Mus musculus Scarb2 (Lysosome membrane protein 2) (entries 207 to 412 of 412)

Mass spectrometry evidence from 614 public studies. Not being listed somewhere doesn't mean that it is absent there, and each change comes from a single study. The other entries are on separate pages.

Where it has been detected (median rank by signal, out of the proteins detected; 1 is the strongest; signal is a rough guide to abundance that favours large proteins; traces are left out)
peritoneal exudate cells — #2500 of 4700 (1 study)
B16 cells — #2700 of 5600 (1 study)
cancer-associated fibroblasts — #2700 of 5500 (1 study)
muscle — #2200 of 3500 (1 study)
CD8+ T cells — #3100 of 6700 (9 studies, middle half 2900 to 3500)
gastrocnemius muscle — #2400 of 4100 (3 studies, 1600 to 2500)
mIMCD-3 cells — #2700 of 5100 (2 studies)
sublingual gland — #2400 of 3900 (1 study)
J774A.1 cells — #3000 of 5900 (1 study)
submandibular gland — #2400 of 3900 (1 study)
quadriceps muscle — #2600 of 4700 (2 studies, 2600 to 2700)
lineage-negative bone marrow cells — #2500 of 4000 (1 study)
Th17 cells — #3100 of 6000 (1 study)
hematopoietic progenitor cells — #3200 of 6600 (1 study)
peritoneal mast cells — #2700 of 4700 (1 study)
prefrontal cortex — #3000 of 5600 (4 studies, 1700 to 3500)
N9 microglia — #3200 of 6300 (1 study)
sperm — #2800 of 4700 (2 studies, 2700 to 2800)
embryonic stem cells — #3000 of 5400 (14 studies, middle half 2200 to 3400)
lymph node T cells — #3500 of 7000 (1 study)
cytotoxic T cells — #3400 of 6600 (5 studies, 2000 to 3800)
RAW264.7 cells — #3200 of 5700 (2 studies, 2900 to 3400)
hippocampal CA pyramidal cell layer — #2600 of 3800 (1 study)
ML-1 cells — #3600 of 7000 (1 study)
forebrain excitatory neurons — #2900 of 4700 (1 study)
AML cells — #3200 of 5600 (1 study)
frontal cortex — #3200 of 5400 (2 studies, 2700 to 3700)
blood myeloid cells — #3400 of 6000 (1 study)
BMA3.1A7 cells — #3300 of 5500 (1 study)
iKras PDAC cells — #3200 of 5100 (1 study)
B cells — #3800 of 7200 (2 studies, 2800 to 4800)
CD4+ T cells — #3700 of 6600 (6 studies, 2500 to 4100)
T cells — #3700 of 6800 (2 studies, 3300 to 4200)
colon (Mus musculus with Citrobacter rodentium) — #3200 of 4700 (1 study)
retinal progenitor cells — #3200 of 4700 (1 study)
MH22a cells — #3700 of 6300 (1 study)
Ba/F3 cells — #3400 of 5300 (2 studies, 3100 to 3700)
immortalized macrophages — #3400 of 4900 (1 study)
IMG microglial cells — #4300 of 7700 (2 studies, 4200 to 4500)
pluripotent stem cells — #4200 of 7000 (1 study)
neuroblastoma tumor — #4700 of 8200 (2 studies, 3300 to 6200)
Th2 cells — #4500 of 7200 (2 studies, 4200 to 4700)
activated B cells — #4700 of 7800 (2 studies, 4500 to 4900)
blood progenitor cells — #5100 of 8300 (1 study)
somites — #5200 of 7800 (1 study)
anterior presomitic mesoderm — #5200 of 7800 (1 study)
mammary xenograft tumor (Homo sapiens with Mus musculus) — #5500 of 8100 (1 study)

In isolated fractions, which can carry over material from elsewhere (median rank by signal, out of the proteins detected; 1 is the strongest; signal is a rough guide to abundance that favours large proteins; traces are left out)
brain, RNA-bound proteins (XRNAX) — #43 of 670 (1 study)
lung, extracellular vesicles — #170 of 2600 (1 study)
bone marrow-derived macrophages, phagosomes — #190 of 2100 (1 study)
embryonic fibroblasts, cell surface — #110 of 570 (1 study)
small intestinal epithelial cells, membranes — #390 of 6400 (1 study)
RAW264.7 cells, phagosomes — #260 of 2800 (1 study)
dental epithelium, nucleus — #240 of 2000 (1 study)
GT1-7 cells, light organelle pellet — #360 of 3500 (1 study)
testis, extracellular vesicles — #140 of 500 (1 study)
brain microvessels, microvascular fragments — #610 of 9100 (1 study)
MC3T3-E1 cells, matrix vesicles — #270 of 1600 (1 study)
brain, peptide fraction (molecular weight cut-off filtrate) — #170 of 630 (1 study)
E0771 LM2 cells, plasma membrane — #420 of 3300 (1 study)
lung, integral membranes — #350 of 2200 (1 study)
intestine, integral membranes — #340 of 1900 (1 study)
hepatic stellate cells, membranes — #540 of 3900 (1 study)
mesothelial cells, membranes — #670 of 6000 (1 study)
frontal cortex, synaptosomes — #480 of 3000 (1 study)
B16-F1 cells, extracellular vesicles — #340 of 1500 (1 study)
B16-F1R2 cells, extracellular vesicles — #350 of 1500 (1 study)
spleen, integral membranes — #420 of 2200 (1 study)
adipocytes, extracellular vesicles — #380 of 1800 (1 study)
liver, mitochondria — #430 of 2200 (5 studies, 320 to 600)
heart, integral membranes — #300 of 1100 (1 study)
cortical neurons, membranes — #420 of 1900 (1 study)
brain and spinal cord, myelin — #630 of 4400 (1 study)
urinary bladder, integral membranes — #420 of 1800 (1 study)
brown adipose tissue, mitochondria — #550 of 2700 (2 studies, 320 to 770)
C2C12 cells, cytoplasm — #890 of 6900 (1 study)
brain, extracellular vesicles — #740 of 3700 (1 study)
liver, cytoplasm — #1100 of 6600 (1 study)
heart, membranes — #840 of 3800 (2 studies, 540 to 1100)
iKras PDAC cells, RNA-bound proteins (OOPS interface) — #730 of 2600 (1 study)
intestinal organoids, mitochondria — #740 of 2700 (1 study)
gonadal white adipocytes, culture medium — #1200 of 6900 (1 study)
brain endothelial cells, extracellular vesicles — #1100 of 4900 (1 study)
dermal microvascular endothelial cells, extracellular vesicles — #890 of 3300 (1 study)
retina, membranes — #1000 of 4200 (1 study)
brown adipocytes, mitochondria — #900 of 3200 (1 study)
embryonic fibroblasts, membranes — #1000 of 3700 (1 study)
liver, membranes — #990 of 3500 (1 study)
cortical neuron soma, soma — #1300 of 5800 (1 study)
primary myoblasts, cytoplasm — #1100 of 3800 (1 study)
inferior colliculus, synaptosome-enriched P2 fraction — #1300 of 4700 (1 study)
lung, nuclear extract — #1600 of 7400 (1 study)
striatum, synaptosomes — #1800 of 7800 (1 study)
bone marrow, membranes — #2100 of 8500 (1 study)
hippocampus, synaptosomes — #2400 of 8100 (1 study)

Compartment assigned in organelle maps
lysosome — kidney, liver, E14TG2a cells

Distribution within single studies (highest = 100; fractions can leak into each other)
right atrium 100, left atrium 88, right ventricle 54, left ventricle 47
mesangial cells 100, glomerular endothelial cells 44, podocytes 32
liver 100, brain 30, kidney 28
lung 100, thymus 50, spleen 42, kidney 37
cultured microglia 100, microglia 48, BV-2 cells 9
liver 100, brain 46, kidney 39
lung 100, subcutaneous white adipose tissue 54, large intestine 53, gonadal adipose tissue 48, down to bone marrow 16
fractions of 4T1 cells: motile vesicles 100, blebbisomes 68, 2800 g pellet 50, large extracellular vesicles 25, down to small extracellular vesicles 16

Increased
low-quality vs standard-quality feeder layer, medium at 16 h — conditioned medium of lethally irradiated mouse 3T3-J2 fibroblast feeder cells — 1.5x (n=3)
Lactobacillus reuteri lysate vs untreated, day 8 of differentiation — 3T3-L1 adipocytes differentiated in culture — 1.5x (n=4)
trametinib plus nintedanib (7 days) vs untreated — secreted proteins in concentrated culture supernatant of mouse 9091 pancreatic cancer cells — 3.1x (n=3)
high-fat diet vs normal chow diet — aorta arch of adult male Ldlr-/- mice — 1.9x (n=5)
angiotensin II infusion vs saline — aorta segments of adult male Ldlr-/- mice — 2.1x (n=48)
high-fat diet vs regular chow diet, 3 months — aorta of Ldlr-deficient mice — 1.9x (n=4)
high-fat diet vs regular chow diet, 6 months — aorta of Ldlr-deficient mice — 2.2x (n=4)
LPS + IL-4 stimulation vs naive — primary B cells from mouse lymph nodes, activated in culture — 6.2x (n=3)
anti-CD40 (40 h) vs naive — B cells purified from lymph nodes of adult C57BL/6 mice — 1.6x (n=3)
anti-IgM (40 h) vs naive — B cells purified from lymph nodes of adult C57BL/6 mice — 1.8x (n=3)
Compound 27 Elovl1 inhibitor (5 days) vs vehicle — cytoplasmic fraction of bone marrow cells from INR leukemic mice co-cultured with bone marrow endothelial cells — 2.3x (n=3)
Compound 27 Elovl1 inhibitor (7 days) vs vehicle — membrane fraction of bone marrow cells from INR leukemic mice co-cultured with bone marrow endothelial cells — 2.4x (n=3)
aged vs postnatal day 25 — brain of mice — 2.1x (n=3)
DSS-induced colitis vs healthy control — colon of adult C57BL/6 mice — 2.2x (n=2)
lysolecithin lesion at 7 dpi vs no injection — corpus callosum of mice — 2x (n=4)
lysolecithin lesion at 14 dpi vs no injection — corpus callosum of mice — 1.7x (n=5)
treated vs untreated — distal colon of mice — 1.9x (n=8)
CYLD-deficient vs wild-type, day 3 of reprogramming — mouse embryonic fibroblasts and early iPSC colonies during reprogramming with Yamanaka factors — 1.7x (n=3)
day 3 vs day 0 of reprogramming, wild-type — mouse embryonic fibroblasts and early iPSC colonies during reprogramming with Yamanaka factors — 2x (n=3)
day 3 vs day 0 of reprogramming, CYLD-deficient — mouse embryonic fibroblasts and early iPSC colonies during reprogramming with Yamanaka factors — 1.7x (n=3)
PD0325901 only (CHIR99021 withdrawn) for 3 days vs 2iL — mouse E14Tg2a embryonic stem cells — 4.3x (n=3)
4 weeks high-fat diet then 4 weeks chow vs 8 weeks regular chow — epididymal visceral white adipose tissue of mice — 3.6x (n=5)
Elp3 knockout vs control, both DMSO — mouse EPP2 pancreatic cancer cells with doxycycline-induced Cas9 — 3.6x (n=5)
50 nM rapamycin (40 h) vs DMSO in control cells — mouse EPP2 pancreatic cancer cells with doxycycline-induced Cas9 — 1.9x (n=5)
day 4 neutrophils vs day 0 progenitors, control cells — neutrophils differentiated from mouse Hoxb8 cells for 4 days vs mouse Hoxb8 cell-derived progenitors, before differentiation — 1.6x (n=3)
wild-type Citrobacter rodentium infection vs uninfected — intestinal epithelial cells isolated from the colon of mice — 1.3x (n=2)
differentiated enterocyte-like state (Wnt inhibition with IWP-2) vs crypt-like state (Wnt stimulation with CHIR99021) — mini-gut organoids grown from mouse Lgr5+ intestinal stem cells in Matrigel — 1.5x (n=3)
differentiated (Wnt inhibition, IWP-2) vs crypt-like (Wnt stimulation, CHIR99021) — mini-gut organoids grown in Matrigel from mouse Lgr5+ intestinal stem cells — 1.6x (n=3)
Coxiella burnetii infection vs uninfected — extracellular vesicles from J774 mouse macrophage cultures — 1.7x
Foxn1 overexpression vs GFP control, both in normoxia — cultured mouse keratinocytes co-cultured with dermal fibroblasts — 2.1x
Foxn1 overexpression vs GFP control, both in hypoxia — cultured mouse keratinocytes co-cultured with dermal fibroblasts — 2x
unilateral ureteral obstruction vs sham operation — kidney of adult mice — 13x (n=5)
AML1-ETO-driven vs MLL-AF9-driven leukemia — leukemia stem cell-enriched GFP+Kit+ bone marrow cells from mice transplanted with LSK cells transduced with an oncogene — quantified only in AML1-ETO (n=4)
Slc6a6 (TauT) knockout vs wild type — Lin-negative leukemia stem cells sorted from spleens of leukemic mice — 1.7x (n=5)
high-fat diet with ethanol in drinking water vs untreated — peptidisc membrane protein library from liver of mice — 2.4x (n=3)
p62 T352A knock-in vs p62 wild type, both with hepatocyte Atg7 knockout — cytoplasmic fraction of livers from 3-month-old C57BL/6 mice — 1.7x
long-acting glucagon analogue vs vehicle, wild type on high-fat diet — liver of mice — 1.6x (n=4)
Nedd4-2 conditional knockout vs control, both on vehicle food — lungs of adult mice with doxycycline-inducible Nedd4-2 deletion in lung epithelial cells and littermate controls — 1.7x (n=8)
bleomycin-induced fibrosis at day 28 vs healthy day 0 — lung tissue of mice — 1.7x (n=4)
450 mOsm/l medium vs 350 mOsm/l control, both at 37 °C — quiescent primary lung fibroblasts from mice, grown to confluence in culture — 1.8x (n=2)
LPS (100 ng/ml, 24 h) vs untrained — macrophages differentiated in culture from mouse Hoxb8 progenitors with M-CSF — 2x (n=4)
poly(I:C) (10 µg/ml, 24 h) vs untrained — macrophages differentiated in culture from mouse Hoxb8 progenitors with M-CSF — 2x (n=4)
day 21 vs day 7 of osteogenic differentiation — matrix vesicles isolated from extracellular matrix of MC3T3-E1 mouse osteoblast cultures — 2x (n=3)
Cln3Δex7/8 homozygous vs control, at 3 months of age — acutely isolated (CD11b MACS) microglia from mice — 1.7x (n=5)
4-hydroxytamoxifen-induced Wnk1 deletion vs ethanol — Wnk1 fl/- MLL-AF9 mouse leukaemia cells grown in culture — 1.3x (n=4)
bafilomycin A1 vs mock — MutuDC dendritic cell line from mouse — 1.7x (n=3)
valinomycin vs vehicle — mouse NIH-3T3 fibroblasts — 1.8x (n=3)
ERK inhibitor (24 h) vs DMSO — primary myoblasts isolated from mouse gastrocnemius muscle and expanded in culture — 1.7x (n=3)
spared nerve injury vs sham surgery, 14 days after — sciatic nerve of 4-week-old male mice — 1.7x (n=6)
glutamatergic neuron-specific Fbxo7 knockout vs wild type — synaptic membrane fraction from striatum of mice — 1.6x (n=3)
hypoxia vs normoxia, wild type — murine T cells — 1.8x (n=4)
human aromatase overexpression (AROM+) vs wild type — testis of 11-month-old male mice — 2.5x (n=3)
NHWD870 (4 mg/kg, 3 weeks) vs untreated — testis of six-week-old male C57 mice — 1.4x (n=3)
pathogenic Th2 (TSLP + anti-GITR) vs classical Th2 polarisation, in HDAC1 knockout cells — in vitro polarised CD4+ T cells from spleen and lymph nodes of mice — 1.4x (n=4)

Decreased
4 weeks vs 1 week of age — brain of C57BL/6J mice — 1.5x (n=9)
Borcs7 knockout vs vector control — Hoxb8-derived mouse macrophages — 1.7x (n=8)
CCDC134 knockout vs control sgRen — Hoxb8-immortalized myeloid progenitors from C57BL/6 mice differentiated into macrophages in culture — 2x (n=4)
Pam3CSK4 (100 ng/mL, 6 h) vs untreated — immortalized bone-marrow-derived macrophages from mice — quantified only in Untreated (n=3)
LPS (6 h) vs untreated — immortalized mouse macrophages (wild type) — 3.7x (n=3)
LPS (24 h) vs untreated, in MARCKS knockout cells — immortalized mouse macrophages with CRISPR MARCKS knockout — 2.8x (n=3)
DEN-induced tumor vs saline-treated liver — mitochondria isolated from liver of adult C3H/HeJ mice — 3.1x (n=8)
DEN-induced tumor vs nontumor tissue of DEN-treated mice — mitochondria isolated from liver of adult C3H/HeJ mice — 1.8x (n=9)
hepatocyte-specific Atg7 knockout vs control — cytoplasmic fraction of livers from 3-month-old C57BL/6 mice — 1.6x
low arginine vs normal arginine medium, both with GCN2iB — mouse MBEC4 brain microvascular endothelial cells — 1.6x (n=3)
obese-mouse adipocyte EVs (ultracentrifugation) vs vehicle — SILAC heavy-labelled mouse MIN6 insulinoma cells — 1.5x (n=4)
valinomycin with oleic acid vs valinomycin alone — mouse NIH-3T3 fibroblasts — quantified only in Valinomycin (n=3)
smooth muscle-specific LRP1 knockout vs wild type — superior mesenteric artery of 14-week-old mice — 1.7x (n=4)

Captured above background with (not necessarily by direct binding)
LysoTag lysosome IP vs mock IP, wild-type VPS35 — anti-HA pull-downs from immortalized mouse embryonic fibroblasts — 40x (n=6)
LysoTag lysosome IP vs mock IP, VPS35 D620N — anti-HA pull-downs from immortalized mouse embryonic fibroblasts — 56x (n=6)
LysoTag lysosome IP vs mock IP — anti-HA pull-downs from homozygous VPS35 D620N knock-in mouse embryonic fibroblasts — 22x (n=6)
TMEM192-3xHA Lyso-IP vs TMEM192-2xFlag control IP — lysosomal immunoprecipitates from doxycycline-inducible Cas9 mouse embryonic fibroblasts expressing TMEM192 tags — 3.7x (n=4)
anti-α5 IP vs anti-Gria2/3 control IP — immunoprecipitates from mouse hippocampus extract — 2.3x (n=4)
anti-Neuroligin 2 IP vs anti-Gria2/3 control IP — immunoprecipitates from mouse hippocampus extract — 3.6x (n=4)
hydroxylamine-treated vs no-hydroxylamine control, untreated cells — acyl-biotin exchange pull-downs from immortalized mouse bone marrow-derived macrophages — 7.9x (n=3)
hydroxylamine-treated vs no-hydroxylamine control, LPS-stimulated cells — acyl-biotin exchange pull-downs from immortalized mouse bone marrow-derived macrophages — 10x (n=3)
LysoTag (L+) lysosome IP vs control (L-) IP — lysosome immunoprecipitates from liver of adult mice — 120x (n=3)
GFP-liprin-α1 pull-down vs GFP alone, basal glucose — anti-GFP pull-downs from mouse MIN6 cells expressing GFP-liprin-α1 vs anti-GFP pull-downs from mouse MIN6 cells expressing GFP — quantified only in Liprin basal (n=3)
APEX2-CCNF biotinylation with biotin-phenol vs without biotin-phenol — streptavidin pull-downs from mouse N2a cells stably expressing myc-APEX2-CCNF — quantified only in with biotin-phenol (n=3)
TMEM192-3xHA anti-HA LysoIP vs untagged background, cells without human APOE — anti-HA lysosome immunoprecipitates from mouse Neuro-2a neuroblastoma cells — 78x (n=3)
TMEM192-3xHA anti-HA LysoIP vs untagged background, cells expressing human APOE3 — anti-HA lysosome immunoprecipitates from mouse Neuro-2a neuroblastoma cells — 32x (n=3)
TMEM192-3xHA anti-HA LysoIP vs untagged background, cells expressing human APOE4 — anti-HA lysosome immunoprecipitates from mouse Neuro-2a neuroblastoma cells — 39x (n=3)

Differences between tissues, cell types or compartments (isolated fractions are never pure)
MoVes vs small EVs — extracellular vesicles from mouse 4T1 breast cancer cells — 7.1x higher (n=3)
MoVes vs large EVs — extracellular vesicles from mouse 4T1 breast cancer cells — 3.5x higher (n=3)
brain capillary fraction vs whole brain lysate — Mus musculus — 1.8x higher (n=4)
isolated brain endothelial cells vs full brain tissue — Mus musculus — 2.8x higher (n=4)
dorsal spinal cord vs dorsal root ganglia — Mus musculus — 1.6x lower (n=6)
BFP-positive vs reporter-negative cells — FACS-sorted cells from mouse embryonic stem cell-derived gastruloids — 1.6x lower (n=3)
crypt region (Paneth cell-enriched) vs smooth muscle — laser-capture microdissected regions of mouse small intestine — 2x higher (n=3)
kidney vs liver, ZT4 — Mus musculus nuclear extract — 1.6x lower (n=3)
kidney vs liver, ZT10 — Mus musculus nuclear extract — 3.2x lower (n=3)
left atrium vs left ventricle — heart tissue of mice — 1.9x higher (n=3)
liver vs brain — Mus musculus — 3.3x higher (n=2)
liver vs brain — Mus musculus — 2.1x higher (n=2)
lung vs kidney — Mus musculus — 2.4x higher (n=3)
lung vs liver — Mus musculus membranes — 2.2x higher (n=3)
lung vs liver, ZT7 — Mus musculus nuclear extract — 3.5x higher (n=3)
mesangial cells vs endothelial cells — Mus musculus — 2.3x higher (n=5)
right atrium vs right ventricle — heart tissue of mice — 1.7x higher (n=3)
exosomes vs parental cell lysate — Mus musculus T-cell blasts — 3.5x lower (n=3)
exosomes vs parental cell lysate — Mus musculus T-cell blasts — 3x higher (n=3)
tendon vs central muscle — soleus muscle of mice, dissected into parts — 2.9x higher (n=4)
tendon vs muscle-tendon junction — soleus muscle of mice, dissected into parts — 2.1x higher (n=4)